== putative lipoprotein (SCO4739), Streptomyces coelicolor ==

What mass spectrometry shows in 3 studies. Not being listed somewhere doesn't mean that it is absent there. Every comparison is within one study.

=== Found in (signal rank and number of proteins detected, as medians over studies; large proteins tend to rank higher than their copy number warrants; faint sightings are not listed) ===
- cultured cells: no. 560 of 1800 (2 studies, 340 to 790)

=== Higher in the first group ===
- Streptomyces coelicolor colonies grown on SFM agar | strain 2H1I vs wild type | 5.4x (n=3)
- Streptomyces coelicolor colonies grown on SFM agar | strain 9H1A vs wild type | 2.2x (n=3)

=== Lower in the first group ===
- mycelium of Streptomyces coelicolor M145 from batch fermentations | 41 h vs 29 h after inoculation (after vs before phosphate depletion) | 2x (n=3)
- mycelium of Streptomyces coelicolor M1152 from batch fermentations | 65 h vs 33 h after inoculation (after vs before phosphate depletion) | 3.3x (n=3)
- Streptomyces coelicolor colonies grown on SFM agar | strain 2H1A vs wild type | quantified only in Wild type (n=3)